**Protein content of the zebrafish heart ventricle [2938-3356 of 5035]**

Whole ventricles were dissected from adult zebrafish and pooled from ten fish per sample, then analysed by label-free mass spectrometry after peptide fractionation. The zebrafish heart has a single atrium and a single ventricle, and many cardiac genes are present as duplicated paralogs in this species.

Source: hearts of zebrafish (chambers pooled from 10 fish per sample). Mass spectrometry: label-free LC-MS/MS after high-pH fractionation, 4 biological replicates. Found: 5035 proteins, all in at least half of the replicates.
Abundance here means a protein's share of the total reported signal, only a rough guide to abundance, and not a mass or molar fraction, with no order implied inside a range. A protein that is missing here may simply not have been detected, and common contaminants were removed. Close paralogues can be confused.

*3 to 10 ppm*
- aacs, Acetoacetyl-CoA synthetase
- abcd1, ATP-binding cassette sub-family D member 1
- abcd3a, ATP-binding cassette, sub-family D (ALD), member 3a
- acot11b, acyl-CoA thioesterase 11b
- acp2, acid phosphatase 2, lysosomal
- acsl3b, acyl-CoA synthetase long-chain family member 3b
- adck1, aarF domain containing kinase 1
- afmid, arylformamidase
- akap8l, A kinase (PRKA) anchor protein 8-like
- ankrd28b, ankyrin repeat domain 28b
- ano10a, anoctamin 10a
- ap3m1, adaptor-related protein complex 3, mu 1 subunit
- apeh, acylpeptide hydrolase
- aplp2, amyloid beta (A4) precursor-like protein 2
- apol1, apolipoprotein L, 1
- apoob, apolipoprotein O, b
- arf4a, ADP-ribosylation factor 4a
- arf6b, ADP-ribosylation factor 6b
- arhgef7b, Rho guanine nucleotide exchange factor (GEF) 7b
- arl2, ADP-ribosylation factor-like 2
- arpc5lb, actin related protein 2/3 complex, subunit 5-like, b
- asah1b, N-acylsphingosine amidohydrolase (acid ceramidase) 1b
- asmt2
- atic, 5-aminoimidazole-4-carboxamide ribonucleotide formyltransferase/IMP cyclohydrolase
- atp1a3a, ATPase, Na+/K+ transporting, alpha 3a polypeptide
- atp2a3, ATPase, Ca++ transporting, ubiquitous
- atp6v1b2, ATPase, H+ transporting, lysosomal V1 subunit B2
- atp6v1e1b, ATPase, H+ transporting, lysosomal, V1 subunit E isoform 1b
- atrx, alpha thalassemia/mental retardation syndrome X-linked homolog (human)
- bccip, BRCA2 and CDKN1A interacting protein
- bcl2l1, bcl2-like 1
- bloc1s2, biogenesis of lysosome-related organelles complex-1, subunit 2
- bnip2, BCL2/adenovirus E1B interacting protein 2
- bola1, bolA homolog 1 (E. coli)
- bptf, bromodomain PHD finger transcription factor
- bri3bp, bri3 binding protein
- bzw1a, eIF5-mimic protein 2-A
- c1qc, complement component 1, q subcomponent, C chain
- C3, complement component 3
- c3a.6, complement component 3
- C7H4orf52, small integral membrane protein 20
- ca2, carbonic anhydrase II
- cacnb4a, calcium channel, voltage-dependent, beta 4a subunit
- camk2g2, calcium/calmodulin-dependent protein kinase II gamma
- carm1, Histone-arginine methyltransferase CARM1
- casc4, cancer susceptibility candidate 4
- caska, calcium/calmodulin-dependent serine protein kinase a
- cbx1a, chromobox homolog 1a (HP1 beta homolog Drosophila)
- cbx5, chromobox homolog 5 (HP1 alpha homolog, Drosophila)
- ccdc187
- cdc42ep4b, CDC42 effector protein (Rho GTPase binding) 4b
- cdh5, cadherin 5
- cdnf, cerebral dopamine neurotrophic factor
- chd4b, chromodomain helicase DNA binding protein 4b
- chmp2b, Charged multivesicular body protein 2b
- chmp3, Charged multivesicular body protein 3
- chmp6b, chromatin modifying protein 6b
- ckmt1, creatine kinase, mitochondrial 1
- clasp2, cytoplasmic linker associated protein 2
- clptm1, cleft lip and palate associated transmembrane protein 1
- cmtr1, cap methyltransferase 1
- cnbpb, CCHC-type zinc finger, nucleic acid binding protein b
- CNDP1, carnosine dipeptidase 1 (metallopeptidase M20 family)
- cnpy4, Protein canopy 4
- COA4, coiled-coil-helix-coiled-coil-helix domain-containing protein 8-like (LOC796017), mRNA
- coa5, cytochrome C oxidase assembly factor 5
- commd9, COMM domain containing 9
- cops8, COP9 signalosome complex subunit 8
- COQ8A, aarF domain containing kinase 3
- coro1cb, coronin, actin binding protein, 1Cb
- coro7, coronin 7
- CR376783.1, Uncharacterized protein
- ctcf, CCCTC-binding factor (zinc finger protein)
- ctdsp1, CTD (carboxy-terminal domain, RNA polymerase II, polypeptide A) small phosphatase 1
- ctsh, cathepsin H
- CU179758.1
- CU638740.1, Uncharacterized protein
- cul4a, cullin 4A
- cyp2aa1, cytochrome P450, family 2, subfamily AA, polypeptide 1
- dab2ipa, DAB2 interacting protein a
- dap, death associated protein
- dbn1, drebrin 1
- dcaf7, ddb1 and cul4 associated factor 7
- ddi2, Protein DDI1 homolog 2
- dennd5a, DENN/MADD domain containing 5A
- dhrs12, dehydrogenase/reductase (SDR family) member 12
- dhrs7, dehydrogenase/reductase (SDR family) member 7
- diaph2, diaphanous homolog 2 (Drosophila)
- dkc1, H/ACA ribonucleoprotein complex subunit DKC1
- dnajb11, DnaJ (Hsp40) homolog, subfamily B, member 11
- dnajb4, DnaJ (Hsp40) homolog, subfamily B, member 4
- dnajb6b, DnaJ (Hsp40) homolog, subfamily B, member 6b
- dnajc28, DnaJ (Hsp40) homolog, subfamily C, member 28
- dnajc8, DnaJ (Hsp40) homolog, subfamily C, member 8
- dnlz, DNL-type zinc finger
- dnm1a, dynamin 1a
- dpp7, dipeptidyl-peptidase 7
- DST, dystonin
- dync1i2a, Dynein, cytoplasmic 1, intermediate chain 2a
- echdc3, enoyl CoA hydratase domain containing 3
- eef1e1, eukaryotic translation elongation factor 1 epsilon 1
- eef2k, elongation factor-2 kinase
- eif2b2, eukaryotic translation initiation factor 2B, subunit 2 beta
- eif4eb, eukaryotic translation initiation factor 4eb
- eif4ebp2, eukaryotic translation initiation factor 4E binding protein 2
- emc10, ER membrane protein complex subunit 10
- endog, endonuclease G
- ENSDARG00000078382, cathepsin A
- ENSDARG00000079429, Uncharacterized protein
- ENSDARG00000079540, calcium channel, voltage-dependent, alpha 2/delta subunit 2
- ENSDARG00000086195, tumor susceptibility 101
- ENSDARG00000086198, inositol polyphosphate-5-phosphatase, 40kDa
- ENSDARG00000087347, ATP-binding cassette, sub-family D (ALD), member 2
- ENSDARG00000088554, adenosine monophosphate deaminase 2
- ENSDARG00000091736, Uncharacterized protein
- ENSDARG00000092786, complement factor H like 5
- ENSDARG00000093121, si:dkey-46m10.3
- ephx1l, epoxide hydrolase 1, like
- erlin2, Erlin-2
- ewsr1a, Ewing sarcoma breakpoint region 1a
- exoc1, exocyst complex component 1
- exoc3, exocyst complex component 3
- exoc7, Exocyst complex component 7
- faah2a, Fatty-acid amide hydrolase 2-A
- faf2, Fas associated factor family member 2
- fam114a2, family with sequence similarity 114, member A2
- FAM167B, family with sequence similarity 167, member B
- farp2, FERM, RhoGEF and pleckstrin domain protein 2
- fgd4a, FYVE, RhoGEF and PH domain containing 4a
- fip1l1b, FIP1 like 1b (S. cerevisiae)
- fmo5, flavin containing monooxygenase 5
- frmd8, FERM domain-containing protein 8
- frya, furry homolog a (Drosophila)
- ftr34, finTRIM family, member 34
- gbp2, guanylate binding protein 2
- gfra3, GDNF family receptor alpha 3
- gigyf2, GRB10-interacting GYF protein 2
- glsb, glutaminase b
- gnal, guanine nucleotide binding protein (G protein), alpha activating activity polypeptide, olfactory type
- gnsa, glucosamine (N-acetyl)-6-sulfatase a
- golga2, golgi autoantigen, golgin subfamily a, 2
- gopc, golgi associated PDZ and coiled-coil motif containing
- gosr2, golgi SNAP receptor complex member 2
- gpsm1b, G-protein signaling modulator 1b
- grb10a, growth factor receptor-bound protein 10a
- gstm.2
- gsto1, glutathione S-transferase omega 1
- gtpbp1l, GTP binding protein 1, like
- h3f3a, Histone H3.3
- haao, 3-hydroxyanthranilate 3,4-dioxygenase
- hbs1l, HBS1-like (S. cerevisiae)
- hccsa.1, holocytochrome c synthetase a
- hcn4, hyperpolarization activated cyclic nucleotide-gated potassium channel 4
- hdac6, histone deacetylase 6
- hdgfrp2, hepatoma-derived growth factor, related protein 2
- hecw2b, HECT, C2 and WW domain containing E3 ubiquitin protein ligase 2
- hnrnph1, heterogeneous nuclear ribonucleoprotein H1
- hsd11b1l, Hydroxysteroid 11-beta-dehydrogenase 1-like protein
- htatip2, HIV-1 Tat interactive protein 2
- hyi, hydroxypyruvate isomerase
- igfals, insulin-like growth factor binding protein, acid labile subunit
- ik, IK cytokine
- INPP5A, inositol polyphosphate-5-phosphatase, 40kDa
- inpp5f, inositol polyphosphate-5-phosphatase F
- insra, insulin receptor a
- irf2bp1, Interferon regulatory factor 2-binding protein 1
- isoc1, isochorismatase domain containing 1
- itga7, integrin, alpha 7
- itgb1b.1, integrin, beta 1b.1
- kif1bp, kif1-binding protein
- klc1a, kinesin light chain 1a
- klc4, kinesin light chain 4
- lama2, laminin, alpha 2
- lamtor5, late endosomal/lysosomal adaptor, MAPK and MTOR activator 5
- limch1b, LIM and calponin homology domains 1b
- LOC571547, si:dkey-93h22.6
- LOC795632
- LOC795761
- lrrc17, leucine rich repeat containing 17
- lrrc47, leucine rich repeat containing 47
- lsm1, LSM1 homolog, U6 small nuclear RNA associated (S. cerevisiae)
- lsm12b, LSM12 homolog b (S. cerevisiae)
- luc7l3, LUC7-like 3 (S. cerevisiae)
- lyplal1, lysophospholipase-like 1
- lyrm5b, LYR motif-containing protein 5B
- magixb, MAGI family member, X-linked b
- MAIP1, chromosome 2 open reading frame 47
- map3k15, mitogen-activated protein kinase kinase kinase 15
- mapre1a, microtubule-associated protein, RP/EB family, member 1a
- MAPRE2, microtubule-associated protein, RP/EB family, member 2
- mief1, mitochondrial elongation factor 1
- mief2, mitochondrial elongation factor 2
- morc2, MORC family CW-type zinc finger 2
- mrpl16, mitochondrial ribosomal protein L16
- mrps10, mitochondrial ribosomal protein S10
- mrps15, mitochondrial ribosomal protein S15
- mrps16, mitochondrial ribosomal protein S16
- mrps33, mitochondrial ribosomal protein S33
- mtm1, myotubularin 1
- mtmr2, Phosphatidylinositol-3,5-bisphosphate 3-phosphatase MTMR2
- mtor, mechanistic target of rapamycin (serine/threonine kinase)
- muc5.1, mucin 5AC, oligomeric mucus/gel-forming
- muc5.2, mucin 5b
- MYPN, myopalladin
- narfl, nuclear prelamin A recognition factor-like
- nck1b, NCK adaptor protein 1b
- ncoa5, nuclear receptor coactivator 5
- ndufa1, NADH dehydrogenase (ubiquinone) 1 alpha subcomplex, 1
- ndufaf1, NADH dehydrogenase (ubiquinone) 1 alpha subcomplex, assembly factor 1
- nedd4l, neural precursor cell expressed, developmentally down-regulated 4-like
- nefma, neurofilament, medium polypeptide a
- ngfrl, nerve growth factor receptor b
- ngly1, N-glycanase 1
- nhp2, H/ACA ribonucleoprotein complex subunit 2-like protein
- nrap, nebulin-related anchoring protein
- nt5c2b, 5-nucleotidase, cytosolic IIb
- nt5dc3, 5-nucleotidase domain containing 3
- nudt17, nudix (nucleoside diphosphate linked moiety X)-type motif 17
- nudt2, nudix (nucleoside diphosphate linked moiety X)-type motif 2
- nup107, nucleoporin 107
- nup205, nucleoporin 205
- nup214, nucleoporin 214
- nup58, nucleoporin like 1
- nup98, nucleoporin 98
- ogn, osteoglycin
- OMA1, OMA1 zinc metallopeptidase
- optn, optineurin
- otud6b, OTU domain containing 6B
- otud7b, OTU domain containing 7B
- oxnad1, oxidoreductase NAD-binding domain containing 1
- p4ha1a, prolyl 4-hydroxylase, alpha polypeptide I a
- padi2, peptidyl arginine deiminase, type II
- pafah1b3, platelet-activating factor acetylhydrolase, isoform Ib, gamma subunit
- PARP9, poly (ADP-ribose) polymerase family, member 9
- parvab, parvin, alpha b
- pcdh1b, protocadherin 1b
- pcna, Proliferating cell nuclear antigen
- pcnt, pericentrin
- pdcd10b, programmed cell death 10b
- pde10a, phosphodiesterase 10A
- pdf, peptide deformylase (mitochondrial)
- pdxp, pyridoxal (pyridoxine, vitamin B6) phosphatase
- pgm2, phosphoglucomutase 2
- pgm3, phosphoglucomutase 3
- phkg1b, phosphorylase kinase, gamma 1b (muscle)
- picalmb, phosphatidylinositol binding clathrin assembly protein b
- pkn1a, protein kinase N1
- pkz, protein kinase containing Z-DNA binding domains
- polb, polymerase (DNA directed), beta
- polr2c, polymerase (RNA) II (DNA directed) polypeptide C
- polr2h, info polymerase (RNA) II (DNA directed) polypeptide H
- ppfibp1a, PTPRF interacting protein, binding protein 1 (liprin beta 1)
- ppil1, peptidylprolyl isomerase (cyclophilin)-like 1
- PPP2R2D, protein phosphatase 2, regulatory subunit B, delta
- prelp, proline/arginine-rich end leucine-rich repeat protein
- prkaa1, protein kinase, AMP-activated, alpha 1 catalytic subunit
- prkca, protein kinase C, alpha
- prpf3, PRP3 pre-mRNA processing factor 3 homolog (yeast)
- PRPSAP1, phosphoribosyl pyrophosphate synthetase-associated protein 1
- prrc2a, proline-rich coiled-coil 2A
- psmb12, proteasome (prosome, macropain) subunit, beta type, 11
- psmc1b, proteasome (prosome, macropain) 26S subunit, ATPase, 1b
- psmg2, Proteasome assembly chaperone 2
- ptges3a, prostaglandin E synthase 3a (cytosolic)
- ptges3b, prostaglandin E synthase 3b (cytosolic)
- ptpn11b, protein tyrosine phosphatase, non-receptor type 11, b
- ptpn9a, protein tyrosine phosphatase, non-receptor type 9, a
- ptx3a, pentraxin 3, long a
- pum1, pumilio homolog 1 (Drosophila)
- rab12, RAB12, member RAS oncogene family
- rab14l, RAB14, member RAS oncogene family, like
- rab22a, RAB22A, member RAS oncogene family
- rab31, RAB31, member RAS oncogene family
- rab4b, RAB4B, member RAS oncogene family
- rab5ab, RAB5A, member RAS oncogene family, b
- ralgps2, Ral-A exchange factor RalGPS2
- rbm12b, RNA binding motif protein 12B
- rbms2a, RNA binding motif, single stranded interacting protein 2a
- rbx1, ring-box 1, E3 ubiquitin protein ligase
- rcc1, regulator of chromosome condensation 1
- ric8b, resistance to inhibitors of cholinesterase 8 homolog B
- rimoc1, RAB7A-interacting MON1-CCZ1 complex subunit 1
- rpa1, Replication protein A 70 kDa DNA-binding subunit
- rpl37, ribosomal protein L37
- RPL37A, ribosomal protein L37a
- rprd1b, regulation of nuclear pre-mRNA domain containing 1B
- rps6ka4, ribosomal protein S6 kinase, polypeptide 4
- scamp3, secretory carrier membrane protein 3
- scn4ab, sodium channel, voltage-gated, type IV, alpha, b
- sdf4, 45 kDa calcium-binding protein
- sec11a, SEC11 homolog A (S. cerevisiae)
- SEC24A, SEC24 family, member A (S. cerevisiae)
- sec31a, sec31 homolog A (S. cerevisiae)
- sec61b, Sec61 beta subunit
- sepw2a, selenoprotein W, 2a
- serpinf1, serine (or cysteine) peptidase inhibitor, clade F, member 1
- serpinf2b, serine (or cysteine) peptidase inhibitor, clade F, member 2b
- setd3, SET domain containing 3
- sf1, splicing factor 1
- sf3a2, splicing factor 3a, subunit 2
- sfxn2, sideroflexin 2
- sfxn5a, sideroflexin 5a
- sgca, sarcoglycan, alpha
- sgcg, sarcoglycan, gamma
- sh3glb1b, SH3-domain GRB2-like endophilin B1b
- shmt1, serine hydroxymethyltransferase 1 (soluble)
- si:ch1073-126c3.2
- si:ch1073-55a19.2, peptidylprolyl isomerase A (cyclophilin A)
- si:ch211-113j14.1
- si:ch211-120k19.1, MPV17 mitochondrial membrane protein-like
- si:ch211-150o23.2
- si:ch211-173n18.3
- si:ch211-198a12.6
- si:ch211-236p5.2
- si:ch211-241e1.3
- si:ch211-59h6.1
- si:ch211-66e2.3
- si:ch211-85n16.3
- si:ch73-111k22.2, chromosome 1 open reading frame 198
- si:ch73-142c19.1, F-box and WD repeat domain containing 12
- si:ch73-334d15.1
- si:ch73-375g18.1
- si:dkey-103e21.5, si:dkey-103e21.5
- si:dkey-159n16.2
- si:dkey-19e4.5, si:dkey-19e4.5
- si:dkey-276j7.1, si:dkey-276j7.1
- si:dkey-46i9.6, Uncharacterized protein
- si:dkey-69o16.5, si:dkey-69o16.5
- si:dkey-6n6.2, si:dkey-6n6.2
- si:dkeyp-77h1.4, si:dkeyp-77h1.4
- si:dkeyp-82a1.6, si:dkeyp-82a1.6
- sid4, secreted immunoglobulin domain 4
- slc12a4, solute carrier family 12 (potassium/chloride transporters), member 4
- slc20a2, solute carrier family 20 (phosphate transporter), member 2
- slc9a3r1a, solute carrier family 9 (sodium/hydrogen exchanger), member 3 regulator 1
- smad2, Mothers against decapentaplegic homolog 2
- smap1, stromal membrane-associated protein 1
- smarca2, SWI/SNF related, matrix associated, actin dependent regulator of chromatin, subfamily a, member 2
- smfn, small fragment nuclease
- smurf2, E3 ubiquitin-protein ligase SMURF2
- smyd2b, SET and MYND domain containing 2b
- snf8, Vacuolar-sorting protein SNF8
- snrnp40, small nuclear ribonucleoprotein 40 (U5)
- snrpb2, small nuclear ribonucleoprotein polypeptide B2
- snrpc, U1 small nuclear ribonucleoprotein C
- snx27a, sorting nexin family member 27a
- snx4, sorting nexin 4
- snx7, sorting nexin 7
- sod3a, superoxide dismutase 3, extracellular a
- spock3, sparc/osteonectin, cwcv and kazal-like domains proteoglycan (testican) 3
- srprb, signal recognition particle receptor, B subunit
- stab1, stabilin 1
- stam, signal transducing adaptor molecule (SH3 domain and ITAM motif) 1
- stambpa, STAM binding protein a
- stat5b, signal transducer and activator of transcription 5.2
- stat6, signal transducer and activator of transcription 6, interleukin-4 induced
- STRN, striatin, calmodulin binding protein
- stt3b, STT3, subunit of the oligosaccharyltransferase complex, homolog B (S. cerevisiae)
- stx3a, syntaxin 3A
- stx7l, syntaxin 7-like
- sult6b1, Sulfotransferase 6B1
- sun1, Sad1 and UNC84 domain containing 1
- svila, supervillin a
- szrd1, SUZ RNA-binding domain-containing
- tapbp.1, TAP binding protein
- tatdn1, TatD DNase domain containing 1
- tbc1d17, TBC1 domain family, member 17
- tbxas1, thromboxane A synthase 1 (platelet, cytochrome P450, family 5, subfamily A)
- tgfb2, transforming growth factor, beta 2
- thbs3a, thrombospondin 3a
- thoc3, THO complex 3
- tiprl, TIP41, TOR signaling pathway regulator-like (S. cerevisiae)
- tmem263, Transmembrane protein 263
- tmem30aa, transmembrane protein 30Aa
- tmf1, TATA element modulatory factor 1
- tns1a, tensin 1
- tns3.2, tensin 3
- top1l, topoisomerase (DNA) I, like
- top2b, topoisomerase (DNA) II beta
- trappc13, Trafficking protein particle complex subunit 13
- trip10a, thyroid hormone receptor interactor 10
- trip11, thyroid hormone receptor interactor 11
- trnt1, CCA tRNA nucleotidyltransferase 1, mitochondrial
- tsg101a, tumor susceptibility gene 101a
- ttc9c, tetratricopeptide repeat domain 9C
- twf1a, twinfilin, actin-binding protein, homolog 1a
- twf2b, twinfilin, actin-binding protein, homolog 2b (Drosophila)
- txlna, taxilin alpha
- txlnbb, taxilin beta b
- ube2g1a, ubiquitin-conjugating enzyme E2G 1a (UBC7 homolog, yeast)
- ube2h, ubiquitin-conjugating enzyme E2H (UBC8 homolog, yeast)
- ube2ib, SUMO-conjugating enzyme UBC9-B
- ubxn6, UBX domain protein 6
- ufc1, Ubiquitin-fold modifier-conjugating enzyme 1
- uggt2, UDP-glucose glycoprotein glucosyltransferase 2
- usp25, ubiquitin specific protease 25
- vars2, valyl-tRNA synthetase 2, mitochondrial (putative)
- vps28, vacuolar protein sorting 28 (yeast)
- vrk1, vaccinia related kinase 1
- vti1a, vesicle transport through interaction with t-SNAREs homolog 1A (yeast)
- vwa9, von Willebrand factor A domain containing 9
- wbp2nl, WBP2 N-terminal like
- wdr11, WD repeat-containing protein 11
- xiap, X-linked inhibitor of apoptosis
- xirp2a, xin actin-binding repeat containing 2a
- xrn1, 5-3 exoribonuclease 1
- yme1l1b, YME1-like 1b
- zgc:101540, solute carrier family 27 (fatty acid transporter), member 2
- zgc:103599
- zgc:110302, guanine nucleotide binding protein (G protein), gamma 2
- zgc:110425
- zgc:153913, carboxypeptidase N, polypeptide 2
- zgc:172051
- zgc:174260
- zgc:193690
- zgc:63569, solute carrier family 44 (choline transporter), member 2
- zgc:63938, diablo, IAP-binding mitochondrial protein a
- zgc:65873, chromosome 1 open reading frame 52
- zpr1, zinc finger protein 259